Title: Cad – Multifunctional protein CAD in Rattus norvegicus

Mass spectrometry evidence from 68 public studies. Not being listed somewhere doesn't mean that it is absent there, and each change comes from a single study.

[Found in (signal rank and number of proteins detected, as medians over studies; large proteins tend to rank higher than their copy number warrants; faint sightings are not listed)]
* RCS cells  #77 of 3400 (1 study)
* heart primordium  #200 of 7200 (1 study)
* biotube graft  #160 of 1600 (1 study)
* primitive heart tube  #400 of 7100 (1 study)
* astrocytes  #290 of 3700 (1 study)
* neurointermediate lobe of pituitary  #480 of 7400 (2 studies, 400 to 560)
* Sertoli cells  #420 of 4400 (1 study)
* spermatocytes  #430 of 4300 (1 study)
* spermatids  #450 of 4200 (1 study)
* INS-1 cells  #500 of 5000 (1 study)
* thymus  #470 of 3800 (1 study)
* oligodendrocyte precursor cells  #470 of 3400 (1 study)
* PC12 cells  #510 of 3700 (2 studies, 180 to 840)
* cardiac fibroblasts  #460 of 2800 (1 study)
* INS-1E cells  #740 of 6300 (2 studies, 280 to 1200)
* cardiomyocyte-neuron co-culture  #600 of 2500 (1 study)
* cardiomyocytes  #770 of 4000 (3 studies, 500 to 2600)
* cultured neuronal cells  #1000 of 6300 (1 study)
* NR8383 cells  #990 of 6000 (1 study)
* R28 cells  #850 of 4200 (1 study)
* ovary  #670 of 2400 (1 study)
* prostate  #860 of 3900 (1 study)
* cortical neurons  #970 of 4700 (1 study)
* frontal cortex  #1200 of 6700 (1 study)
* lung  #1400 of 7600 (2 studies, 1200 to 1500)
* testis  #1100 of 4400 (2 studies, 980 to 1100)
* left atrium  #1400 of 5600 (1 study)
* right atrium  #1400 of 5700 (1 study)
* cerebrospinal fluid  #680 of 990 (1 study)
* right ventricle  #1600 of 5300 (1 study)
* left ventricle  #1700 of 5400 (1 study)
* submandibular gland  #1600 of 4700 (1 study)
* blood  #900 of 1400 (1 study)
* hippocampus  #2000 of 6800 (4 studies, 1700 to 3500)
* liver  #1500 of 3600 (8 studies, middle half 1100 to 1700)
* cochlea  #1200 of 2000 (1 study)
* bone marrow mesenchymal stromal cells  #2300 of 7300 (1 study)
* kidney  #2400 of 7300 (3 studies, 2100 to 3800)
* cerebellum molecular layer  #2000 of 5100 (1 study)
* skeletal muscle  #1800 of 3400 (1 study)
* medial prefrontal cortex  #2100 of 4500 (1 study)
* cerebellar white matter  #2300 of 4900 (1 study)
* cerebral cortex  #2200 of 3900 (1 study)
* trigeminal ganglion  #2600 of 4800 (1 study)
* heart  #2600 of 4600 (5 studies, 1300 to 3000)
* medial amygdala  #2600 of 4500 (1 study)
* heart left ventricle  #2400 of 3600 (2 studies, 2200 to 2500)
* spinal cord  #3200 of 6700 (2 studies, 1900 to 4500)
* atrial cardiomyocytes  #2600 of 4400 (1 study)
* kidney tubules  #3700 of 5900 (1 study)
* glomerulus  #4000 of 6200 (1 study)

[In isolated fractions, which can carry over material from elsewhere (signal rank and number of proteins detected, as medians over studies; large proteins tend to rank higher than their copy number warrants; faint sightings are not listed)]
* L6 myoblasts, membranes  #82 of 6200 (1 study)
* INS-1E cells, cytoplasm  #530 of 6800 (1 study)
* liver, microsomes  #550 of 5400 (1 study)
* brain, synaptic vesicles  #560 of 3200 (1 study)
* frontal cortex, synaptosomes  #1200 of 6700 (1 study)

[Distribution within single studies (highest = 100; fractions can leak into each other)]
* testis 100, lung 56, skeletal muscle 44, kidney 39
* tumor cell spheroids 100, angiotumoroids 47, microvascular fragment spheroids 47
* fractions of INS-1E cells: cytoplasm 100, whole 29, nucleus 3, membranes 1

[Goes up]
* Tbx18 transduction vs GFP transduction — neonatal rat ventricular myocytes in culture — 1.3× (n=5)

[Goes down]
* angiotumoroid (tumor cells plus microvascular fragments) vs tumor cell spheroid — angiotumoroids of primary rat breast tumor cells co-cultured with adipose-derived microvascular fragments in low-attachment culture vs spheroids of primary rat breast tumor cells grown in low-attachment culture — 2.1× (n=4)
* 3 days of differentiation vs undifferentiated myoblasts — membrane-enriched fraction of rat L6 myoblast cell line differentiated into myotubes — 1.6× (n=3)
* 7-day myotubes vs undifferentiated myoblasts — membrane-enriched fraction of rat L6 myoblast cell line differentiated into myotubes — 1.9× (n=3)

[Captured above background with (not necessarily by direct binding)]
* AKAP2 immunoprecipitation vs control IgG — anti-AKAP2 immunoprecipitations from primary rat cardiac fibroblasts — quantified only in AKAP2 IP (n=3)

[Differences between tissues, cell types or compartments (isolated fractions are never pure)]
* defect callus with scaffold vs contralateral bone, diabetic rats, 21 days — femoral bone tissue of rats — 1.5× lower (n=4)
* cytoplasm vs total lysate — Rattus norvegicus INS-1E cells — 2.6× higher (n=3)
* membrane fraction vs total lysate — Rattus norvegicus INS-1E cells — 25× lower (n=3)
* nucleus vs total lysate — Rattus norvegicus INS-1E cells — 9.9× lower (n=3)
* kidney vs liver — Rattus norvegicus — 1.7× lower (n=3)
* testis vs kidney — Rattus norvegicus — 2.6× higher (n=4)

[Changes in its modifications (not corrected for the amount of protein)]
* S1406 and/or S1407 phosphorylation (D4A8A0): hyperosmotic stress vs untreated — differentiated rat L6 myotubes — 1.8× higher (n=3)